## Homo sapiens B4DHX4 (Rab GDP dissociation inhibitor)

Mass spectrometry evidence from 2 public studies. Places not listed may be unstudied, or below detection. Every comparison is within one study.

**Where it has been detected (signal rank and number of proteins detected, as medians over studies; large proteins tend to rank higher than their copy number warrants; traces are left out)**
• MAST109 cells [no. 430 of 8700 (1 study)]
• KCNR cells [no. 490 of 8700 (1 study)]
• Mast97 cells [no. 540 of 8700 (1 study)]
• SEM cells [no. 850 of 8100 (1 study)]